Mus musculus Sting1 (Stimulator of interferon genes protein)

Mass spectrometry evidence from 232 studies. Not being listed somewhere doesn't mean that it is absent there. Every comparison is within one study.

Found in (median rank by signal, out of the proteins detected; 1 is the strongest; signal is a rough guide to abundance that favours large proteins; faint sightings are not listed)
* spinal cord macrophages [rank 640 of 8400 (1 study)]
* microglia [rank 560 of 6000 (9 studies, middle half 490 to 1200)]
* blood myeloid cells [rank 570 of 6000 (1 study)]
* activated CD4+ T cells [rank 550 of 4600 (2 studies, 480 to 630)]
* hepatoma cells [rank 870 of 8600 (1 study)]
* naive CD4+ T cells [rank 560 of 3500 (4 studies, 380 to 1000)]
* activated B cells [rank 970 of 7800 (2 studies, 820 to 1100)]
* Th2 cells [rank 970 of 7200 (2 studies, 680 to 1300)]
* bone marrow-derived dendritic cells [rank 650 of 2900 (2 studies, 640 to 660)]
* CD4+ T cells [rank 990 of 6100 (9 studies, middle half 890 to 1300)]
* spleen B cells [rank 980 of 5900 (2 studies, 690 to 1300)]
* bone marrow-derived dendritic cells (Mus musculus with Murine coronavirus) [rank 660 of 2600 (1 study)]
* γδT17 cells [rank 1000 of 6100 (1 study)]
* marginal zone B cells [rank 950 of 4900 (1 study)]
* splenic marginal zone B cells [rank 950 of 4900 (1 study)]
* T cells [rank 1000 of 5100 (4 studies, 830 to 1800)]
* cytotoxic T cells [rank 1200 of 6600 (5 studies, 1100 to 1200)]
* CD8+ T cells [rank 1200 of 6500 (14 studies, middle half 820 to 1600)]
* T-cell blasts [rank 950 of 4100 (1 study)]
* cultured microglia [rank 1300 of 7000 (1 study)]
* bone marrow monocytes [rank 1000 of 4100 (1 study)]
* cortical GFP-negative cells [rank 1000 of 3900 (2 studies, 760 to 1300)]
* B cells [rank 1300 of 6000 (3 studies, 1000 to 2300)]
* cecal submucosal edema [rank 740 of 2100 (1 study)]
* splenic CD4+ T cells [rank 710 of 1700 (1 study)]
* naive CD8+ T cells [rank 1200 of 4700 (2 studies, 1100 to 1300)]
* induced regulatory T cells [rank 1100 of 3800 (1 study)]
* fetal liver HSPCs [rank 1100 of 3800 (1 study)]
* liver-recruited macrophages [rank 1300 of 4600 (1 study)]
* bone marrow inflammatory monocytes [rank 1500 of 6700 (1 study)]
* activated T cells [rank 910 of 2300 (1 study)]
* activated splenocytes [rank 1400 of 5000 (1 study)]
* natural killer cells [rank 1300 of 4600 (2 studies, 890 to 1800)]
* Hepa 1-6 cells [rank 1800 of 7800 (1 study)]
* spleen [rank 1900 of 7500 (9 studies, middle half 1000 to 3500)]
* Th17 cells [rank 1500 of 4600 (2 studies, 860 to 2100)]
* MEF cells [rank 1500 of 5100 (1 study)]
* hematopoietic progenitor cells [rank 1800 of 6600 (1 study)]
* spinal cord neural stem cells [rank 1600 of 5400 (1 study)]
* MutuDC cells [rank 1900 of 6400 (1 study)]
* thymus [rank 2100 of 7800 (3 studies, 2100 to 3000)]
* skin fibroblasts [rank 1800 of 5400 (1 study)]
* BV-2 cells [rank 1900 of 6200 (3 studies, 1700 to 3400)]
* AML cells [rank 1900 of 5600 (1 study)]
* Hoxb8-derived neutrophils [rank 1600 of 3900 (1 study)]
* lymph node T cells [rank 2200 of 7000 (1 study)]
* pulmonary artery smooth muscle cells [rank 1200 of 2200 (1 study)]
* BMA3.1A7 cells [rank 1900 of 5500 (1 study)]
* J774A.1 cells [rank 2000 of 5900 (1 study)]
* pre-B cells [rank 1500 of 3000 (2 studies, 1100 to 1900)]
* preosteoclasts [rank 2000 of 5600 (1 study)]
* colon [rank 2600 of 8800 (3 studies, 2300 to 3300)]
* spinal cord stem cell cultures [rank 2400 of 7700 (1 study)]
* colon (Mus musculus with Citrobacter rodentium) [rank 1900 of 4700 (1 study)]
* bone marrow-derived macrophages [rank 2200 of 6200 (7 studies, 1300 to 3000)]
* neural stem cells [rank 1800 of 4000 (1 study)]
* lung tumor [rank 2100 of 5500 (1 study)]
* Paneth cells (Mus musculus with Salmonella enterica) [rank 1900 of 4600 (1 study)]
* brain endothelial cells [rank 2100 of 5500 (3 studies, 1900 to 2600)]
* lymph node fibroblastic reticular cells [rank 1500 of 2800 (1 study)]
* bone marrow pro/pre-B cells [rank 1900 of 4200 (1 study)]
* lung fibroblasts [rank 2400 of 7100 (1 study)]
* small intestine [rank 2400 of 6900 (1 study)]
* blood progenitor cells [rank 2700 of 8300 (1 study)]
* primary myoblasts [rank 2100 of 5000 (2 studies, 2000 to 2200)]
* immortalized macrophages [rank 1800 of 3400 (2 studies, 1200 to 2300)]
* pericytes [rank 2100 of 5000 (1 study)]
* N9 microglia [rank 2400 of 6300 (1 study)]
* Hoxb8 progenitor cells [rank 2200 of 4800 (1 study)]
* forearm bone [rank 2500 of 6400 (1 study)]
* splenic red pulp macrophages [rank 2500 of 6400 (1 study)]
* IMG microglial cells [rank 2800 of 7700 (2 studies, 2800 to 2900)]
* LLC cells [rank 2400 of 5500 (1 study)]
* liver endothelial cells [rank 2100 of 4100 (1 study)]
* colon epithelium (Mus musculus with Citrobacter rodentium) [rank 2700 of 6300 (1 study)]
* pelvis [rank 2600 of 6100 (1 study)]
* femur [rank 2600 of 6200 (1 study)]
* fibroblasts [rank 2700 of 6400 (2 studies, 2600 to 2700)]
* mast cells [rank 2700 of 6600 (1 study)]
* gonadal white adipocytes [rank 2900 of 7600 (1 study)]
* sperm [rank 2200 of 4200 (1 study)]
* Paneth cells [rank 2300 of 4600 (1 study)]
* calvaria [rank 2300 of 4600 (1 study)]
* tenocytes [rank 2700 of 6200 (1 study)]
* embryonic fibroblasts [rank 2900 of 6600 (14 studies, middle half 2000 to 4300)]
* immortalized bone marrow-derived macrophages [rank 2300 of 4300 (4 studies, 1900 to 2500)]
* bEnd.3 cells [rank 2600 of 5300 (2 studies, 1800 to 3400)]
* RAW264.7 cells [rank 3000 of 5700 (2 studies, 2000 to 4000)]
* lung [rank 3500 of 7900 (7 studies, 1500 to 5200)]
* peritoneal macrophages [rank 3300 of 6800 (1 study)]
* Y1 cells [rank 2300 of 3400 (1 study)]
* subcutaneous white adipose tissue [rank 3400 of 6900 (2 studies, 2700 to 4000)]
* jejunum [rank 3600 of 7600 (2 studies, 3500 to 3600)]
* forebrain [rank 3600 of 7600 (1 study)]
* peritoneal exudate cells [rank 2900 of 4700 (1 study)]
* alveolar macrophages [rank 2600 of 4000 (1 study)]
* KP-1 cells [rank 2500 of 3600 (1 study)]
* intestinal epithelial cells [rank 3600 of 7300 (1 study)]
* cancer-associated fibroblasts [rank 3200 of 5500 (1 study)]
* mIMCD-3 cells [rank 3100 of 5100 (2 studies, 2300 to 3800)]
* adipose tissue [rank 3500 of 6500 (1 study)]
* colon epithelial cells [rank 3700 of 7300 (2 studies, 2800 to 4600)]
* kidney [rank 3600 of 6700 (2 studies, 3100 to 4100)]
* Ba/F3 cells [rank 3100 of 4900 (1 study)]
* hippocampus [rank 3700 of 6800 (1 study)]
* peritoneal mast cells [rank 3100 of 4700 (1 study)]
* muscle stem cells [rank 4000 of 6900 (1 study)]
* ileum [rank 3900 of 6100 (1 study)]
* anterior presomitic mesoderm [rank 4400 of 7500 (1 study)]
* heart [rank 4100 of 6600 (2 studies, 3500 to 4700)]
* cortex [rank 4100 of 6700 (1 study)]
* ML-1 cells [rank 4300 of 7000 (1 study)]
* E0771 cells [rank 4000 of 6000 (1 study)]
* B16 cells [rank 3900 of 5600 (1 study)]
* NIH-3T3 cells [rank 4300 of 6800 (1 study)]
* B16-F10 cells [rank 4500 of 7400 (1 study)]
* diaphragm [rank 4200 of 6100 (1 study)]
* liver [rank 4300 of 6500 (4 studies, 3300 to 5900)]
* liver sinusoidal endothelial cells [rank 4400 of 6500 (1 study)]
* posterior presomitic mesoderm [rank 4700 of 7400 (1 study)]
* intestine [rank 4900 of 8000 (1 study)]
* Neuro-2a cells [rank 4700 of 7200 (2 studies, 4300 to 5100)]
* visceral adipose tissue [rank 5300 of 8700 (1 study)]
* C2C12 cells [rank 4800 of 7200 (1 study)]
* somites [rank 5000 of 7800 (1 study)]
* subcutaneous adipose tissue [rank 5500 of 8700 (1 study)]
* brown adipose tissue [rank 5500 of 7900 (1 study)]
* glomeruli [rank 6600 of 9700 (1 study)]

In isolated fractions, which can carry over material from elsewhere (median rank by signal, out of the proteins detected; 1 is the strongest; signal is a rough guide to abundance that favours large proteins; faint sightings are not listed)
* bone marrow, membranes [rank 230 of 8500 (1 study)]
* small intestinal epithelial cells, membranes [rank 720 of 6400 (1 study)]
* splenic dendritic cells, intracellular compartment [rank 350 of 1500 (1 study)]
* bone marrow-derived dendritic cells, phagosomes [rank 440 of 2300 (1 study)]
* E0771 LM2 cells, plasma membrane [rank 570 of 3300 (1 study)]
* splenic dendritic cells, plasma membrane [rank 370 of 1400 (1 study)]
* induced regulatory T cells, cell surface [rank 560 of 2400 (1 study)]
* J774 macrophages, light membranes [rank 740 of 3100 (1 study)]

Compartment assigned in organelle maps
* plasma membrane [liver]

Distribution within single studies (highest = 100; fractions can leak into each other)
* spleen 100, lung 26, thymus 11
* microglia 100, cultured microglia 21, BV-2 cells 14
* fractions of 4T1 cells: 2800 g pellet 100, blebbisomes 41, large extracellular vesicles 36, small extracellular vesicles 16, down to motile vesicles 16

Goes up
* FACS-sorted blood progenitor cells from mice | GATA-2 -77 enhancer mutant vs wild type | 1.6x (n=3)
* cytoplasmic fraction of bone marrow cells from INR leukemic mice co-cultured with bone marrow endothelial cells | Compound 27 Elovl1 inhibitor (5 days) vs vehicle | 1.6x (n=3)
* sorted CD45-intermediate B220-intermediate IgM-negative pro- and pre-B cell precursors from bone marrow of mice | leukemia with heterozygous mutant IL7R vs control pro/pre-B cells | 2.1x (n=3)
* interscapular brown adipose tissue of mice | high-fat diet vs normal chow diet | 1.6x (n=4)
* primary CD4+ T cells from mice transduced with an empty vector | CD3/CD28 activation for 48 h vs non-stimulated, empty vector | 1.6x (n=4)
* FFPE colon tissue of mice | DSS colitis vs untreated | quantified only in DSS (n=3)
* isolated colonic epithelial cells of mice | Citrobacter rodentium infection (14 days) vs uninfected, in Dhps floxed mice | quantified only in floxed infected (n=4)
* EpCAM+ colonic epithelial cells sorted from distal colon of C57BL/6 mice | wild-type C. rodentium-attached cells (6 dpi) vs uninfected | 5.4x (n=3)
* EpCAM+ colonic epithelial cells sorted from distal colon of C57BL/6 mice | CRM12 C. rodentium-attached cells (6 dpi) vs uninfected | 4.2x (n=3)
* corpus callosum of mice | lysolecithin lesion at 14 dpi vs no injection | quantified only in 14 dpi (n=5)
* distal colon of mice | treated vs untreated | 3.3x (n=8)
* L3-5 dorsal root ganglia of 4-week-old female mice | spared nerve injury vs sham, 14 days after surgery | 1.7x (n=5)
* mouse embryonic fibroblasts and early iPSC colonies during reprogramming with Yamanaka factors | CYLD-deficient vs wild-type, day 3 of reprogramming | 2x (n=3)
* neutrophils differentiated from mouse Hoxb8 cells for 4 days vs mouse Hoxb8 cell-derived progenitors, before differentiation | day 4 neutrophils vs day 0 progenitors, control cells | 1.6x (n=3)
* intestinal epithelial cells isolated from the colon of mice | wild-type Citrobacter rodentium infection vs uninfected | 2.6x (n=2)
* kidney of male mice | ischemia-reperfusion injury vs sham, both on control diet | 2.9x (n=3)
* kidney of male mice | ischemia-reperfusion injury vs sham, both on methionine-deprived diet | 2x (n=3)
* kidney of mice with hepatocyte-specific Uox deletion and control mice | liver-specific Uox knockout vs control | 2.7x (n=6)
* Lin-negative leukemia stem cells sorted from spleens of leukemic mice | Slc6a6 (TauT) knockout vs wild type | 3.5x (n=5)
* liver of mice | CDAHFD vs regular chow | 2x (n=6)
* liver of male C57BL/6 mice | CCl4 vs olive oil control | 1.5x (n=3)
* livers of adult female mice after 24 h fasting | hepatocyte Tsc1 knockout with RagA GTP vs wild type | 1.6x (n=4)
* cytoplasmic fraction of livers from 3-month-old C57BL/6 mice | hepatocyte-specific Atg7 knockout vs control | 15x
* cytoplasmic fraction of livers from 3-month-old C57BL/6 mice | hepatocyte Atg7 knockout with p62 S351A vs control | 19x
* liver of mice | high-fat diet vs normal chow diet | 1.5x (n=8)
* lung tissue of mice | bleomycin vs saline, in Vcan heterozygous mice | 14x (n=3)
* cultured primary mouse mast cells | IL-4 and IL-33 vs untreated | 1.6x (n=4)
* cultured primary mouse mast cells | IgE, IL-4 and IL-33 vs untreated | 1.6x (n=4)
* pancreas of mice | cerulein-induced acute pancreatitis vs sham | 2.8x (n=6)
* proximal colon of mice | treated vs untreated | 4.5x (n=8)
* phagosomes isolated from RAW264.7 mouse macrophages | IFN-γ activation vs resting | 5.3x (n=3)
* back skin of adult mice | imiquimod with vehicle gel vs vehicle gel only | 2.6x (n=6)
* spleen of C57BL/6J mice | 4 weeks vs 1 week of age | 3.1x (n=10)
* in vitro differentiated Th17 T cells from mouse | Stat3 S727 mutant vs wild type | 1.6x (n=4)
* in vitro polarised CD4+ T cells from spleen and lymph nodes of mice | pathogenic Th2 (TSLP + anti-GITR) vs classical Th2 polarisation, in HDAC1 knockout cells | 1.4x (n=4)

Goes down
* primary B cells from mouse lymph nodes, activated in culture | LPS + IL-4 stimulation vs naive | 2.3x (n=3)
* primary B cells from mouse lymph nodes | activated vs naive | 2x (n=3)
* splenic CD23+ B cells from mice, purified and stimulated in vitro | TLR9 ligand added vs none, in wild-type B cells stimulated with anti-IgM and anti-CD40 | 1.6x (n=4)
* splenic CD23+ B cells from mice, purified and stimulated in vitro | TLR9 ligand added vs none, in Rock1 knockout B cells stimulated with anti-IgM and anti-CD40 | 1.6x (n=4)
* B cells purified from lymph nodes of adult C57BL/6 mice | anti-IgM (40 h) vs naive | 3x (n=3)
* B cells purified from lymph nodes of adult C57BL/6 mice | anti-IgM + anti-CD40 (40 h) vs naive | 2.1x (n=3)
* B cells purified from lymph nodes of adult C57BL/6 mice | anti-IgM + anti-CD40 + IL-4 (40 h) vs naive | 3x (n=3)
* B cells purified from lymph nodes of adult C57BL/6 mice | anti-IgM + IL-4 (40 h) vs naive | 3.5x (n=3)
* naive CD4 T cells sorted from lymph nodes of mice | 24 h anti-CD3/CD28 activation vs resting, wild type | 3.3x (n=3)
* cultured dorsal root ganglion explants of adult wild-type mice | oxaliplatin (50 uM, 48 h) vs vehicle | 1.7x (n=4)
* mouse embryonic fibroblasts and early iPSC colonies during reprogramming with Yamanaka factors | day 3 vs day 0 of reprogramming, wild-type | 2.3x (n=3)
* mouse embryonic fibroblasts and early iPSC colonies during reprogramming with Yamanaka factors | day 3 vs day 0 of reprogramming, CYLD-deficient | 1.9x (n=3)
* immortalized bone-marrow-derived macrophages from mice | Pam3CSK4 (100 ng/mL, 6 h) vs untreated | 2.6x (n=3)
* immortalized bone-marrow-derived macrophages from mice | transfected Kdo2-lipid A (1 ng/mL, 24 h) vs untreated | 2.7x (n=3)
* immortalized bone-marrow-derived macrophages from mice | Pam3CSK4 priming then transfected lipid IVa vs untreated | 4.2x (n=3)
* immortalized mouse macrophages (wild type) | LPS (24 h) vs untreated | 1.5x (n=3)
* kidney of C57BL/6J mice | 4 weeks vs 1 week of age | quantified only in 1 week (n=10)
* Slc33a1 knockout KPK mouse lung cancer cells | Slc33a1 knockout with empty vector vs Slc33a1 cDNA add-back | 3x (n=3)
* liver of male C57BL/6 mice | NPLC0393 vs no NPLC0393, both with CCl4 | 1.3x (n=3)
* CD11b-positive microglia isolated from cerebrum of mice | APP NL-G-F knock-in vs wild type, 12 months old | 1.5x (n=3)
* primary myoblasts isolated from mouse gastrocnemius muscle and expanded in culture | ERK inhibitor (24 h) vs DMSO | 2x (n=3)
* skeletal muscle of C57BL/6N mice | CAG-TFAM overexpression vs control | 2.1x (n=4)
* back skin of adult mice | zileuton vs vehicle gel, both with imiquimod | 2.1x (n=6)
* back skin of adult mice | cligosiban vs vehicle gel, both with imiquimod | 1.7x (n=6)
* back skin of adult mice | anti-IL-17RA antibody vs vehicle gel, both with imiquimod | 1.6x (n=6)
* subcutaneous white adipose tissue of male C57BL/6J mice | cold (5 °C) vs thermoneutral (30 °C), 3 weeks | 2.4x (n=5)

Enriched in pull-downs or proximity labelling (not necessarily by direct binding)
* Strep-Tactin pull-downs from short-term expanded primary CD4+ T cells of mice | CD5-OST pull-down vs wild-type control pull-down, not stimulated | 7x (n=3)
* Strep-Tactin pull-downs from short-term expanded primary CD4+ T cells of mice | CD5-OST pull-down vs wild-type control pull-down, anti-CD3 and anti-CD4 stimulation for 30 s | 12x (n=3)
* Strep-Tactin pull-downs from short-term expanded primary CD4+ T cells of mice | CD5-OST pull-down vs wild-type control pull-down, pervanadate for 300 s | 3.9x (n=3)
* acyl-biotin exchange pull-downs from immortalized mouse bone marrow-derived macrophages | hydroxylamine-treated vs no-hydroxylamine control, untreated cells | 4.8x (n=3)
* acyl-biotin exchange pull-downs from immortalized mouse bone marrow-derived macrophages | hydroxylamine-treated vs no-hydroxylamine control, LPS-stimulated cells | quantified only in LPS HA+ (n=3)

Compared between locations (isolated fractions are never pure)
* extracellular vesicles from mouse 4T1 breast cancer cells | MoVes vs large EVs | 2.7x lower (n=3)
* Mus musculus | isolated brain endothelial cells vs full brain tissue | quantified only in Brain endothelial cells (n=4)
* Mus musculus | GFP-positive interneurons vs GFP-negative cells, both from sham mice | quantified only in Sham GFP- (n=6)
* Mus musculus | GFP-positive interneurons vs GFP-negative cells, both sham | 9x lower (n=6)
* Mus musculus | cTECs vs mTECs | 2.6x lower (n=3)
* Mus musculus | villi vs crypts, both pair-fed | 1.8x lower (n=7)
* Mus musculus | lung vs kidney | quantified only in lung (n=3)
* Mus musculus | pDC vs cDC1 | 2.7x higher (n=4)
* Mus musculus | pDC vs cDC2 | 1.8x higher (n=4)
* Mus musculus T-cell blasts | TIS vs parental cell lysate | 5.4x lower (n=3)
* Mus musculus T-cell blasts | exosomes vs parental cell lysate | 25x lower (n=3)
* Mus musculus T-cell blasts | TIS vs parental cell lysate | 6.1x lower (n=3)
* Mus musculus T-cell blasts | exosomes vs parental cell lysate | 2.3x lower (n=3)
* Mus musculus | thymus vs spleen | 8.8x lower (n=3)